**Slc30a4 (Probable proton-coupled zinc antiporter SLC30A4), Mus musculus**

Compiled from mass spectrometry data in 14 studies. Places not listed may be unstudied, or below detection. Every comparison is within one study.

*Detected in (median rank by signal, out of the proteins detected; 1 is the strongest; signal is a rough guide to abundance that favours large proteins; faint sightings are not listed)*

• tenocytes [no. 2000 of 6200 (1 study)]
• ML-1 cells [no. 3700 of 7000 (1 study)]
• embryonic fibroblasts [no. 5000 of 8500 (4 studies, 4200 to 5900)]
• thoracic aorta [no. 5200 of 7900 (1 study)]

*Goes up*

• B cells purified from lymph nodes of adult C57BL/6 mice | anti-CD40 + IL-4 (40 h) vs naive | quantified only in CD40 + IL-4 (n=3)
• EpCAM+ colonic epithelial cells sorted from distal colon of C57BL/6 mice | wild-type C. rodentium-attached cells (6 dpi) vs uninfected | 1.6× (n=3)
• EpCAM+ colonic epithelial cells sorted from distal colon of C57BL/6 mice | CRM12 C. rodentium-attached cells (6 dpi) vs uninfected | 1.8× (n=3)
• NIH3T3 mouse fibroblast stable clones expressing human Erk1 | Erk1 R84S vs wild-type Erk1, day 3 | 2.8× (n=3)
• NIH3T3 mouse fibroblast stable clones expressing human Erk1 | Erk1 R84H vs wild-type Erk1, day 3 | 2.8× (n=3)
• sorted male germ cells from mouse testis | zygotene vs leptotene spermatocytes | 4.5× (n=3)

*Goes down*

• mouse CD8 T cells activated and expanded in culture for 8 days | SGC-0946 vs DMSO | 2.3× (n=4)
• primary myoblasts isolated from mouse gastrocnemius muscle and expanded in culture | ERK inhibitor (24 h) vs DMSO | quantified only in DMSO control (n=3)

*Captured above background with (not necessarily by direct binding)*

• biotinylated proteins captured from hippocampal CA1 pyramidal neurons of mice | PSD95 intrabody-TurboID vs control TurboID, AppNL-G-F mice, 1 month | quantified only in APP 1m PSD95 (n=4)
• biotinylated proteins captured from hippocampal CA1 pyramidal neurons of mice | PSD95 intrabody-TurboID vs control TurboID, wild-type mice, 6 months | quantified only in WT 6m PSD95 (n=4)
• biotinylated proteins captured from hippocampal CA1 pyramidal neurons of mice | PSD95 intrabody-TurboID vs control TurboID, AppNL-G-F mice, 6 months | quantified only in APP 6m PSD95 (n=4)